SRGAP3 (SLIT-ROBO Rho GTPase activating protein 3), Sus scrofa

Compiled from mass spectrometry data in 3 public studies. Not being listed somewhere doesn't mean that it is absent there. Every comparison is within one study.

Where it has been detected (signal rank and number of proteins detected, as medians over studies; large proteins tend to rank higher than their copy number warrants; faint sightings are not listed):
  cerebral cortex; #1500 of 4600 (1 study)
  caudate nucleus; #1900 of 5100 (1 study)
  pituitary gland; #3000 of 6400 (1 study)
  endometrium; #3000 of 5100 (1 study)